Arabidopsis thaliana At5g66150 – Probable alpha-mannosidase At5g66150

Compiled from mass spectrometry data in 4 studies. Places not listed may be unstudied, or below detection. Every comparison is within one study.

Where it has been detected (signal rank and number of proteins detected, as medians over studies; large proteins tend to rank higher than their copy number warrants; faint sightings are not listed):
• seed: #3400 of 7800 (1 study)
• seedling: #3500 of 6100 (1 study)

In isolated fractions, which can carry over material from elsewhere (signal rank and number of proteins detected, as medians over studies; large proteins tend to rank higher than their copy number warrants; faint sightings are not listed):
• leaf apoplast, apoplastic fluid: #520 of 1800 (1 study)
• leaf apoplast, apoplastic fluid (Arabidopsis thaliana with Albugo laibachii): #600 of 2000 (1 study)

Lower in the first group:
• seeds of Arabidopsis thaliana accession Col-0; imbibed (48 h) vs freshly harvested seeds, polysomal fraction: 8.3× (n=3)